Title: Impdh2, Inosine-5'-monophosphate dehydrogenase 2 in Rattus norvegicus

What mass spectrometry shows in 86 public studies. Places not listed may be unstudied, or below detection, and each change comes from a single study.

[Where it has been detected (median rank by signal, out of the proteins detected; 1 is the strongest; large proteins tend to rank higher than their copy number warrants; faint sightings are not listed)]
heart primordium: #150 of 7200 (1 study)
thymus: #200 of 3800 (1 study)
primitive heart tube: #290 of 7100 (1 study)
astrocytes: #210 of 3700 (1 study)
PC12 cells: #360 of 3600 (3 studies, 320 to 440)
RCS cells: #360 of 3400 (1 study)
spleen: #430 of 2600 (1 study)
INS-1 cells: #640 of 5000 (1 study)
neurointermediate lobe of pituitary: #810 of 7400 (2 studies, 680 to 940)
C6 cells: #360 of 1300 (1 study)
oligodendrocyte precursor cells: #590 of 3400 (1 study)
INS-1 832/13 cells: #570 of 3200 (1 study)
frontal cortex: #800 of 5800 (2 studies, 81 to 1500)
skin: #310 of 780 (1 study)
NR8383 cells: #670 of 3700 (2 studies, 600 to 740)
cerebrospinal fluid: #360 of 990 (1 study)
spermatocytes: #760 of 4300 (1 study)
cardiac fibroblasts: #630 of 2800 (1 study)
right atrium: #930 of 5700 (1 study)
cardiomyocyte-neuron co-culture: #620 of 2500 (1 study)
NR8383 macrophages: #480 of 1300 (1 study)
R28 cells: #880 of 4200 (1 study)
left atrium: #1000 of 5600 (1 study)
cardiomyocytes: #900 of 4200 (2 studies, 600 to 1200)
lung: #1000 of 5100 (3 studies, 880 to 1600)
spermatids: #950 of 4200 (1 study)
ovary: #720 of 2400 (1 study)
right ventricle: #1100 of 5300 (1 study)
cortical neurons: #850 of 3300 (2 studies, 630 to 1100)
left ventricle: #1100 of 5400 (1 study)
bone marrow mesenchymal stromal cells: #1400 of 7300 (1 study)
INS-1E cells: #1300 of 6300 (2 studies, 650 to 1900)
heart: #1200 of 4200 (9 studies, middle half 990 to 1700)
cultured neuronal cells: #1500 of 6300 (1 study)
blood: #780 of 1400 (1 study)
heart left ventricle: #1200 of 3400 (3 studies, 1200 to 1700)
lateral septum: #1300 of 3800 (1 study)
plantaris muscle: #730 of 1100 (1 study)
biotube graft: #880 of 1600 (1 study)
testis: #1200 of 3000 (4 studies, 1000 to 1400)
ependymal cells: #770 of 1100 (1 study)
spinal cord: #1700 of 5500 (4 studies, 1200 to 1900)
skeletal muscle: #1200 of 2600 (2 studies, 1000 to 1400)
glomerulus: #1900 of 6200 (1 study)
trigeminal ganglion: #1800 of 4800 (1 study)
atrial cardiomyocytes: #1700 of 4400 (1 study)
visual cortex: #1200 of 1900 (1 study)
brain: #1500 of 3000 (6 studies, 130 to 2600)
Sertoli cells: #1900 of 4400 (1 study)
liver: #1700 of 3500 (9 studies, middle half 1500 to 2000)
hippocampus: #2100 of 5200 (6 studies, 1700 to 3100)
kidney: #2300 of 5100 (5 studies, 1600 to 3400)
nucleus accumbens: #2600 of 5900 (2 studies, 2100 to 3100)
kidney tubules: #2800 of 5900 (1 study)
medial prefrontal cortex: #2500 of 4500 (1 study)
medial amygdala: #2600 of 4500 (1 study)
submandibular gland: #2700 of 4700 (1 study)
cerebellar white matter: #3200 of 4900 (1 study)
cerebellum molecular layer: #3500 of 5100 (1 study)

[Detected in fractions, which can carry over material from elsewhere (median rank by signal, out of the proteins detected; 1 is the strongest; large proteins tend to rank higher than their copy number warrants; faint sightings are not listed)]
INS-1E cells, cytoplasm: #990 of 6800 (1 study)
liver, microsomes: #1100 of 5400 (1 study)
cultured neuronal cells, culture medium: #850 of 2900 (1 study)
L6 myoblasts, membranes: #1400 of 6200 (1 study)
frontal cortex, synaptosomes: #1900 of 6700 (1 study)

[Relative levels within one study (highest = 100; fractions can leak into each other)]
spleen 100, lung 40, testis 34, heart 33, down to liver 13
lung 100, testis 69, skeletal muscle 66, kidney 34
fractions of INS-1E cells: cytoplasm 100, whole 32, nucleus 4, membranes 3

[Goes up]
Tbx18 transduction vs GFP transduction, in neonatal rat ventricular myocytes in culture: 1.4x (n=5)

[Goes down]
angiotumoroid (tumor cells plus microvascular fragments) vs tumor cell spheroid, in angiotumoroids of primary rat breast tumor cells co-cultured with adipose-derived microvascular fragments in low-attachment culture vs spheroids of primary rat breast tumor cells grown in low-attachment culture: 1.6x (n=4)

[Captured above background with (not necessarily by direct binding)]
AKAP2 immunoprecipitation vs control IgG, in anti-AKAP2 immunoprecipitations from primary rat cardiac fibroblasts: 5x (n=3)

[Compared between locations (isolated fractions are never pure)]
defect callus with scaffold vs contralateral bone, diabetic rats, 21 days, in femoral bone tissue of rats: 1.6x lower (n=4)
cytoplasm vs total lysate, in Rattus norvegicus INS-1E cells: 2.2x higher (n=3)
membrane fraction vs total lysate, in Rattus norvegicus INS-1E cells: 12x lower (n=3)
nucleus vs total lysate, in Rattus norvegicus INS-1E cells: 8.1x lower (n=3)
kidney vs lung, in Rattus norvegicus: 2.7x lower (n=8, technical repeats)
lung vs kidney, in Rattus norvegicus: 2.7x higher (n=4)
leg muscle vs kidney, in Rattus norvegicus: 1.9x higher (n=4)
testis vs liver, both fresh frozen, in Rattus norvegicus: 1.5x higher (n=4)
testis vs kidney, in Rattus norvegicus: 2.1x higher (n=4)